Title: Lysosomal acid phosphatase (ACP2) in Bos taurus

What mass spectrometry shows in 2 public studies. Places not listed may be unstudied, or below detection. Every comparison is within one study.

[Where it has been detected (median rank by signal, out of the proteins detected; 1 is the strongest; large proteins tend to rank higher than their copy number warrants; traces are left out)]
  myoblasts; rank 1500 of 4800 (1 study)
  granulosa cells; rank 1700 of 4100 (1 study)

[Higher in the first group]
  conventional differentiation medium vs undifferentiated myoblasts in myoblast medium — primary bovine myoblast lines derived from skeletal muscle and expanded in culture — 1.8-fold (n=2)